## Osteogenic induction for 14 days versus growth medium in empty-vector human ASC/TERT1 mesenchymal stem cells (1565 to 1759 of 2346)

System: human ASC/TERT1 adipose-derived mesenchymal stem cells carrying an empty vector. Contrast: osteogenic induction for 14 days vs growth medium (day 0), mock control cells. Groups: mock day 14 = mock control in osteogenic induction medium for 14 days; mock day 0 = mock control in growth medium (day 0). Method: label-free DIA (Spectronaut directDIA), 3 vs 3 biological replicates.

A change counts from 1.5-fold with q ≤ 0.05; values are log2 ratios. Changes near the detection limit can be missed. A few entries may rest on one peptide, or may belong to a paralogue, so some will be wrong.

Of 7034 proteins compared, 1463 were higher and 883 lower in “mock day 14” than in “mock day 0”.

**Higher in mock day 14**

| gene | accession | name | log2 ratio | q |
| --- | --- | --- | --- | --- |
| NFXL1 | Q6ZNB6 | NF-X1-type zinc finger protein NFXL1 | +1.1 | 0.009 |
| MLYCD | O95822 | Malonyl-CoA decarboxylase, mitochondrial | +1.1 | 0.008 |
| GPX8 | Q8TED1 | Probable glutathione peroxidase 8 | +1.1 | 6e-05 |
| MGST1 | P10620 | Microsomal glutathione S-transferase 1 | +1.0 | 5e-05 |
| BAG1 | Q99933 | BAG family molecular chaperone regulator 1 | +1.0 | 0.007 |
| CCN1 | O00622 | CCN family member 1 | +1.0 | 0.0008 |
| PPP1R42 | Q7Z4L9 | Protein phosphatase 1 regulatory subunit 42 | +1.0 | 0.009 |
| SRPRB | Q9Y5M8 | Signal recognition particle receptor subunit beta | +1.0 | 0.0002 |
| ITFG1 | Q8TB96 | T-cell immunomodulatory protein | +1.0 | 0.0008 |
| ARMCX3 | Q9UH62 | Armadillo repeat-containing X-linked protein 3 | +1.0 | 0.0005 |
| RARS2 | Q5T160 | Probable arginine--tRNA ligase, mitochondrial | +1.0 | 0.0005 |
| NME4 | O00746 | Nucleoside diphosphate kinase, mitochondrial | +1.0 | 0.0006 |
| FILIP1L | Q4L180 | Filamin A-interacting protein 1-like | +1.0 | 0.02 |
| PEX10 | O60683 | Peroxisome biogenesis factor 10 | +1.0 | 0.008 |
| SGSH | P51688 | N-sulphoglucosamine sulphohydrolase | +1.0 | 0.0002 |
| NEMP1 | O14524 | Nuclear envelope integral membrane protein 1 | +1.0 | 0.02 |
| TAPBPL | Q9BX59 | Tapasin-related protein | +1.0 | 0.01 |
| DLD | P09622 | Dihydrolipoyl dehydrogenase, mitochondrial | +1.0 | 3e-05 |
| FBLN1 | P23142 | Fibulin-1 | +1.0 | 3e-05 |
| LGMN | Q99538 | Legumain | +1.0 | 0.003 |
| NDUFB1 | O75438 | NADH dehydrogenase [ubiquinone] 1 beta subcomplex subunit 1 | +1.0 | 0.0002 |
| ATP5PB | P24539 | ATP synthase peripheral stalk subunit b, mitochondrial | +1.0 | 0.0001 |
| SCARB2 | Q14108 | Lysosome membrane protein 2 | +1.0 | 3e-05 |
| PNPO | Q9NVS9 | Pyridoxine-5'-phosphate oxidase | +1.0 | 0.0002 |
| SERPINE1 | P05121 | Plasminogen activator inhibitor 1 | +1.0 | 0.003 |
| SPESP1 | Q6UW49 | Sperm equatorial segment protein 1 | +1.0 | 0.04 |
| GHITM | Q9H3K2 | Growth hormone-inducible transmembrane protein | +1.0 | 0.0001 |
| HSP90AA2P | Q14568 | Heat shock protein HSP 90-alpha A2 | +1.0 | 0.02 |
| PTP4A2 | Q12974 | Protein tyrosine phosphatase type IVA 2 | +1.0 | 0.01 |
| BNIP3L | O60238 | BCL2/adenovirus E1B 19 kDa protein-interacting protein 3-like | +1.0 | 0.0005 |
| TOR1B | O14657 | Torsin-1B | +1.0 | 0.0002 |
| SPPL2A | Q8TCT8 | Signal peptide peptidase-like 2A | +1.0 | 4e-05 |
| PLEKHF1 | Q96S99 | Pleckstrin homology domain-containing family F member 1 | +1.0 | 0.0003 |
| SLC27A1 | Q6PCB7 | Long-chain fatty acid transport protein 1 | +1.0 | 0.0001 |
| AGPAT3 | Q9NRZ7 | 1-acyl-sn-glycerol-3-phosphate acyltransferase gamma | +1.0 | 0.001 |
| SUN2 | Q9UH99 | SUN domain-containing protein 2 | +1.0 | 0.002 |
| SIAE | Q9HAT2 | Sialate O-acetylesterase | +1.0 | 0.004 |
| ZDHHC8 | Q9ULC8 | Palmitoyltransferase ZDHHC8 | +1.0 | 0.03 |
| SERINC1 | Q9NRX5 | Serine incorporator 1 | +1.0 | 0.002 |
| PIGBOS1 | A0A0B4J2F0 | Protein PIGBOS1 | +1.0 | 0.03 |
| RND3 | P61587 | Rho-related GTP-binding protein RhoE | +1.0 | 0.0003 |
| MTX3 | Q5HYI7 | Metaxin-3 | +1.0 | 0.02 |
| AGFG2 | O95081 | Arf-GAP domain and FG repeat-containing protein 2 | +1.0 | 0.0002 |
| AK3 | Q9UIJ7 | GTP:AMP phosphotransferase AK3, mitochondrial | +1.0 | 0.0003 |
| ERAP1 | Q9NZ08 | Endoplasmic reticulum aminopeptidase 1 | +1.0 | 4e-05 |
| EML1 | O00423 | Echinoderm microtubule-associated protein-like 1 | +1.0 | 9e-05 |
| NDUFA7 | O95182 | NADH dehydrogenase [ubiquinone] 1 alpha subcomplex subunit 7 | +1.0 | 4e-05 |
| SRA1 | Q9HD15 | Steroid receptor RNA activator 1 | +1.0 | 0.003 |
| ALG9 | Q9H6U8 | Alpha-1,2-mannosyltransferase ALG9 | +1.0 | 0.002 |
| NDUFB5 | O43674 | NADH dehydrogenase [ubiquinone] 1 beta subcomplex subunit 5, mitochondrial | +1.0 | 0.0001 |
| FLAD1 | Q8NFF5 | FAD synthase | +1.0 | 0.01 |
| FECH | P22830 | Ferrochelatase, mitochondrial | +1.0 | 0.0004 |
| DUSP23 | Q9BVJ7 | Dual specificity protein phosphatase 23 | +1.0 | 0.002 |
| BACE1 | P56817 | Beta-secretase 1 | +1.0 | 0.008 |
| KANK2 | Q63ZY3 | KN motif and ankyrin repeat domain-containing protein 2 | +1.0 | 3e-05 |
| C2CD2 | Q9Y426 | C2 domain-containing protein 2 | +1.0 | 0.03 |
| MICU2 | Q8IYU8 | Calcium uptake protein 2, mitochondrial | +1.0 | 0.003 |
| DOCK11 | Q5JSL3 | Dedicator of cytokinesis protein 11 | +1.0 | 0.001 |
| SLC30A7 | Q8NEW0 | Zinc transporter 7 | +1.0 | 0.03 |
| CRYBG1 | Q9Y4K1 | Beta/gamma crystallin domain-containing protein 1 | +1.0 | 0.0003 |
| LPP | Q93052 | Lipoma-preferred partner | +1.0 | 4e-05 |
| NCSTN | Q92542 | Nicastrin | +1.0 | 0.004 |
| NDUFA3 | O95167 | NADH dehydrogenase [ubiquinone] 1 alpha subcomplex subunit 3 | +1.0 | 0.0001 |
| B4GALT1 | P15291 | Beta-1,4-galactosyltransferase 1 | +1.0 | 3e-05 |
| AMD1 | P17707 | S-adenosylmethionine decarboxylase proenzyme | +1.0 | 0.01 |
| NSDHL | Q15738 | Sterol-4-alpha-carboxylate 3-dehydrogenase, decarboxylating | +1.0 | 0.0002 |
| FZD1 | Q9UP38 | Frizzled-1 | +1.0 | 0.009 |
| STOM | P27105 | Stomatin | +1.0 | 4e-05 |
| ERGIC1 | Q969X5 | Endoplasmic reticulum-Golgi intermediate compartment protein 1 | +1.0 | 0.0004 |
| GINM1 | Q9NU53 | Glycoprotein integral membrane protein 1 | +1.0 | 0.007 |
| CYGB | Q8WWM9 | Cytoglobin | +1.0 | 0.01 |
| ALDH9A1 | P49189 | 4-trimethylaminobutyraldehyde dehydrogenase | +1.0 | 1e-05 |
| C7orf25 | Q9BPX7 | UPF0415 protein C7orf25 | +1.0 | 0.0006 |
| TNFRSF12A | Q9NP84 | Tumor necrosis factor receptor superfamily member 12A | +1.0 | 0.003 |
| NIPSNAP3A | Q9UFN0 | Protein NipSnap homolog 3A | +1.0 | 0.02 |
| SDHA | P31040 | Succinate dehydrogenase [ubiquinone] flavoprotein subunit, mitochondrial | +1.0 | 5e-05 |
| CYTH3 | O43739 | Cytohesin-3 | +1.0 | 0.01 |
| DSP | P15924 | Desmoplakin | +1.0 | 0.0003 |
| TACC1 | O75410 | Transforming acidic coiled-coil-containing protein 1 | +1.0 | 0.0002 |
| RAB21 | Q9UL25 | Ras-related protein Rab-21 | +1.0 | 3e-05 |
| SLIT1 | O75093 | Slit homolog 1 protein | +1.0 | 0.03 |
| HMGCS1 | Q01581 | Hydroxymethylglutaryl-CoA synthase, cytoplasmic | +1.0 | 0.0001 |
| TANGO2 | Q6ICL3 | Transport and Golgi organization protein 2 homolog | +1.0 | 0.003 |
| CD55 | P08174 | Complement decay-accelerating factor | +1.0 | 0.0005 |
| FUT8 | Q9BYC5 | Alpha-(1,6)-fucosyltransferase | +1.0 | 7e-05 |
| NDUFA6 | P56556 | NADH dehydrogenase [ubiquinone] 1 alpha subcomplex subunit 6 | +1.0 | 0.0006 |
| BAG3 | O95817 | BAG family molecular chaperone regulator 3 | +1.0 | 0.0002 |
| MT-ATP8 | P03928 | ATP synthase F(0) complex subunit 8 | +1.0 | 0.0003 |
| MPZL1 | O95297 | Myelin protein zero-like protein 1 | +1.0 | 0.0005 |
| AP2A1 | O95782 | AP-2 complex subunit alpha-1 | +1.0 | 4e-05 |
| ALDH16A1 | Q8IZ83 | Aldehyde dehydrogenase family 16 member A1 | +1.0 | 9e-05 |
| SH3BP2 | P78314 | SH3 domain-binding protein 2 | +1.0 | 0.005 |
| RAP1B | P61224 | Ras-related protein Rap-1b | +1.0 | 9e-05 |
| MICU1 | Q9BPX6 | Calcium uptake protein 1, mitochondrial | +1.0 | 0.0003 |
| RAB33B | Q9H082 | Ras-related protein Rab-33B | +1.0 | 0.006 |
| PDLIM7 | Q9NR12 | PDZ and LIM domain protein 7 | +1.0 | 0.0001 |
| TCEAL3 | Q969E4 | Transcription elongation factor A protein-like 3 | +1.0 | 0.0003 |

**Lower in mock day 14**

| gene | accession | protein name | log2 ratio | q |
| --- | --- | --- | --- | --- |
| RUVBL1 | Q9Y265 | RuvB-like 1 | -0.7 | 0.0002 |
| RIOX1 | Q9H6W3 | Ribosomal oxygenase 1 | -0.7 | 0.004 |
| MRPL20 | Q9BYC9 | Large ribosomal subunit protein bL20m | -0.7 | 0.005 |
| NOC2L | Q9Y3T9 | Nucleolar complex protein 2 homolog | -0.7 | 0.001 |
| LRCH3 | Q96II8 | DISP complex protein LRCH3 | -0.7 | 0.0006 |
| CBX1 | P83916 | Chromobox protein homolog 1 | -0.7 | 0.003 |
| FUS | P35637 | RNA-binding protein FUS | -0.7 | 0.001 |
| SARNP | P82979 | SAP domain-containing ribonucleoprotein | -0.7 | 0.0003 |
| TFCP2 | Q12800 | Alpha-globin transcription factor CP2 | -0.7 | 0.01 |
| CPD | O75976 | Carboxypeptidase D | -0.7 | 0.0003 |
| BOP1 | Q14137 | Ribosome biogenesis protein BOP1 | -0.7 | 0.0002 |
| EXOSC5 | Q9NQT4 | Exosome complex component RRP46 | -0.7 | 0.009 |
| WDR36 | Q8NI36 | WD repeat-containing protein 36 | -0.7 | 0.001 |
| MAD1L1 | Q9Y6D9 | Mitotic spindle assembly checkpoint protein MAD1 | -0.7 | 0.001 |
| RFC2 | P35250 | Replication factor C subunit 2 | -0.7 | 0.0004 |
| MRTO4 | Q9UKD2 | mRNA turnover protein 4 homolog | -0.7 | 0.0005 |
| MRPL39 | Q9NYK5 | Large ribosomal subunit protein mL39 | -0.7 | 0.0009 |
| GPI | P06744 | Glucose-6-phosphate isomerase | -0.7 | 0.0004 |
| ATF7 | P17544 | Cyclic AMP-dependent transcription factor ATF-7 | -0.7 | 0.01 |
| NFATC4 | Q14934 | Nuclear factor of activated T-cells, cytoplasmic 4 | -0.7 | 0.002 |
| DAXX | Q9UER7 | Death domain-associated protein 6 | -0.7 | 0.03 |
| NAT10 | Q9H0A0 | RNA cytidine acetyltransferase | -0.7 | 0.0005 |
| LENG8 | Q96PV6 | Leukocyte receptor cluster member 8 | -0.7 | 0.03 |
| MRPL13 | Q9BYD1 | Large ribosomal subunit protein uL13m | -0.7 | 0.0009 |
| METAP1 | P53582 | Methionine aminopeptidase 1 | -0.7 | 0.0005 |
| UBA6 | A0AVT1 | Ubiquitin-like modifier-activating enzyme 6 | -0.7 | 0.0002 |
| RPLP1 | P05386 | Large ribosomal subunit protein P1 | -0.7 | 0.02 |
| PFDN4 | Q9NQP4 | Prefoldin subunit 4 | -0.7 | 0.002 |
| ACP1 | P24666 | Low molecular weight phosphotyrosine protein phosphatase | -0.7 | 0.0004 |
| FKBP5 | Q13451 | Peptidyl-prolyl cis-trans isomerase FKBP5 | -0.7 | 5e-05 |
| EXOSC10 | Q01780 | Exosome complex component 10 | -0.7 | 0.001 |
| EXOSC4 | Q9NPD3 | Exosome complex component RRP41 | -0.7 | 0.003 |
| ADAR | P55265 | Double-stranded RNA-specific adenosine deaminase | -0.7 | 0.0001 |
| SH3GLB2 | Q9NR46 | Endophilin-B2 | -0.7 | 0.0008 |
| PHF23 | Q9BUL5 | PHD finger protein 23 | -0.7 | 0.01 |
| NIFK | Q9BYG3 | MKI67 FHA domain-interacting nucleolar phosphoprotein | -0.7 | 0.002 |
| HMGB2 | P26583 | High mobility group protein B2 | -0.7 | 0.0009 |
| GAMT | Q14353 | Guanidinoacetate N-methyltransferase | -0.7 | 0.01 |
| MAP4K4 | O95819 | Mitogen-activated protein kinase kinase kinase kinase 4 | -0.7 | 0.0002 |
| ATXN7L3B | Q96GX2 | Ataxin-7-like protein 3B | -0.7 | 0.008 |
| CHD2 | O14647 | Chromodomain-helicase-DNA-binding protein 2 | -0.7 | 0.002 |
| MVD | P53602 | Diphosphomevalonate decarboxylase | -0.7 | 0.0006 |
| RUVBL2 | Q9Y230 | RuvB-like 2 | -0.7 | 0.0006 |
| SRSF4 | Q08170 | Serine/arginine-rich splicing factor 4 | -0.7 | 0.01 |
| ARNT | P27540 | Aryl hydrocarbon receptor nuclear translocator | -0.7 | 0.02 |
| BAG4 | O95429 | BAG family molecular chaperone regulator 4 | -0.7 | 0.005 |
| NOA1 | Q8NC60 | Nitric oxide-associated protein 1 | -0.6 | 0.03 |
| PPIG | Q13427 | Peptidyl-prolyl cis-trans isomerase G | -0.6 | 0.001 |
| USP19 | O94966 | Ubiquitin carboxyl-terminal hydrolase 19 | -0.6 | 0.004 |
| RPS21 | P63220 | Small ribosomal subunit protein eS21 | -0.6 | 0.0005 |
| RIPK2 | O43353 | Receptor-interacting serine/threonine-protein kinase 2 | -0.6 | 0.007 |
| ZNF638 | Q14966 | Zinc finger protein 638 | -0.6 | 0.002 |
| TCF20 | Q9UGU0 | Transcription factor 20 | -0.6 | 0.05 |
| EXOSC7 | Q15024 | Exosome complex component RRP42 | -0.6 | 0.002 |
| RPL21 | P46778 | Large ribosomal subunit protein eL21 | -0.6 | 0.02 |
| LSM3 | P62310 | U6 snRNA-associated Sm-like protein LSm3 | -0.6 | 0.006 |
| CENPC | Q03188 | Centromere protein C | -0.6 | 0.02 |
| EIF4E | P06730 | Eukaryotic translation initiation factor 4E | -0.6 | 0.0004 |
| HSPD1 | P10809 | 60 kDa heat shock protein, mitochondrial | -0.6 | 0.0001 |
| PRPF38B | Q5VTL8 | Pre-mRNA-splicing factor 38B | -0.6 | 0.007 |
| TPMT | P51580 | Thiopurine S-methyltransferase | -0.6 | 0.0008 |
| SIRT5 | Q9NXA8 | NAD-dependent protein deacylase sirtuin-5, mitochondrial | -0.6 | 0.01 |
| RANBP2 | P49792 | E3 SUMO-protein ligase RanBP2 | -0.6 | 0.0002 |
| GSTM2 | P28161 | Glutathione S-transferase Mu 2 | -0.6 | 0.0008 |
| NPM3 | O75607 | Nucleoplasmin-3 | -0.6 | 0.01 |
| MRPS9 | P82933 | Small ribosomal subunit protein uS9m | -0.6 | 0.0006 |
| TPR | P12270 | Nucleoprotein TPR | -0.6 | 0.0002 |
| BRIX1 | Q8TDN6 | Ribosome biogenesis protein BRX1 homolog | -0.6 | 0.003 |
| ADK | P55263 | Adenosine kinase | -0.6 | 0.004 |
| PAK4 | O96013 | Serine/threonine-protein kinase PAK 4 | -0.6 | 0.002 |
| PCNA | P12004 | Proliferating cell nuclear antigen | -0.6 | 0.0003 |
| SCAF8 | Q9UPN6 | SR-related and CTD-associated factor 8 | -0.6 | 0.04 |
| DDX24 | Q9GZR7 | ATP-dependent RNA helicase DDX24 | -0.6 | 0.001 |
| MED22 | Q15528 | Mediator of RNA polymerase II transcription subunit 22 | -0.6 | 0.03 |
| PSPC1 | Q8WXF1 | Paraspeckle component 1 | -0.6 | 0.002 |
| SNRPA | P09012 | U1 small nuclear ribonucleoprotein A | -0.6 | 0.007 |
| ARFGEF1 | Q9Y6D6 | Brefeldin A-inhibited guanine nucleotide-exchange protein 1 | -0.6 | 0.0003 |
| AFTPH | Q6ULP2 | Aftiphilin | -0.6 | 0.05 |
| NCAPD2 | Q15021 | Condensin complex subunit 1 | -0.6 | 0.008 |
| SART1 | O43290 | U4/U6.U5 tri-snRNP-associated protein 1 | -0.6 | 0.002 |
| FAM133B/FAM133A | Q5BKY9 | Protein FAM133B | -0.6 | 0.02 |
| RBMXL1 | Q96E39 | RNA binding motif protein, X-linked-like-1 | -0.6 | 0.0008 |
| SSRP1 | Q08945 | FACT complex subunit SSRP1 | -0.6 | 0.0002 |
| SNW1 | Q13573 | SNW domain-containing protein 1 | -0.6 | 0.0005 |
| THAP11 | Q96EK4 | THAP domain-containing protein 11 | -0.6 | 0.03 |
| PCNP | Q8WW12 | PEST proteolytic signal-containing nuclear protein | -0.6 | 0.02 |
| EXOSC2 | Q13868 | Exosome complex component RRP4 | -0.6 | 0.0008 |
| CDK16 | Q00536 | Cyclin-dependent kinase 16 | -0.6 | 0.02 |
| NUP43 | Q8NFH3 | Nucleoporin Nup43 | -0.6 | 0.003 |
| FASN | P49327 | Fatty acid synthase | -0.6 | 0.0001 |
| YES1 | P07947 | Tyrosine-protein kinase Yes | -0.6 | 0.0002 |
| C5orf24 | Q7Z6I8 | UPF0461 protein C5orf24 | -0.6 | 0.04 |
| POLDIP3 | Q9BY77 | Polymerase delta-interacting protein 3 | -0.6 | 0.002 |
| PFDN2 | Q9UHV9 | Prefoldin subunit 2 | -0.6 | 0.01 |
| FURIN | P09958 | Furin | -0.6 | 0.01 |
| PYCR2 | Q96C36 | Pyrroline-5-carboxylate reductase 2 | -0.6 | 0.0005 |
| TP53BP1 | Q12888 | TP53-binding protein 1 | -0.6 | 0.0006 |
| RRP1 | P56182 | Ribosomal RNA processing protein 1 homolog A | -0.6 | 0.001 |